Title: TGGT1_236040 (Fructose-bisphosphate aldolase) in Toxoplasma gondii

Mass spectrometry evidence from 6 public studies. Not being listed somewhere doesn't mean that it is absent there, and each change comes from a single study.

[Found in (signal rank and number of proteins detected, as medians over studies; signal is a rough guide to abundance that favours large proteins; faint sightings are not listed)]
tachyzoites | #15 of 4400 (3 studies, 10 to 32)
cultured cells | #18 of 2600 (1 study)

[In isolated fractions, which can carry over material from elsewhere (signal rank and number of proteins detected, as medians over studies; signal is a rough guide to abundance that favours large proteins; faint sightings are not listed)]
tachyzoites, secreted proteins | #33 of 610 (1 study)
tachyzoites, vesicle-depleted supernatant | #31 of 510 (1 study)
tachyzoites, ectosomes | #48 of 230 (1 study)
tachyzoites, exosomes | #88 of 320 (1 study)

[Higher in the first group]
Toxoplasma gondii infection vs uninfected — cultured human cells — 46-fold (n=6)